# Homo sapiens IL17RB, Interleukin-17 receptor B

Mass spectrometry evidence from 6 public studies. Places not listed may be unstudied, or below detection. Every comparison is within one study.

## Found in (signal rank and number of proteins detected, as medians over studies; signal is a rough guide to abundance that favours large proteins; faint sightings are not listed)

• colorectal tumor [rank 6100 of 10000 (1 study)]
• HepG2 cells [rank 5600 of 8400 (2 studies, 5500 to 5600)]

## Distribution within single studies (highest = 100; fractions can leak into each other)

• LCC2 cells 100, HCC1569 cells 82, HCC1187 cells 71, HCC1937 cells 68, down to BT-549 cells 34

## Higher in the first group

• 14 days on 2D polystyrene vs day 0 — CD34-positive hematopoietic stem cells from mobilized peripheral blood of healthy donors, expanded in vitro — quantified only in 2D polystyrene (n=4)
• erdafitinib-resistant vs parental — human JMSU1 bladder cancer cells — 2-fold (n=3)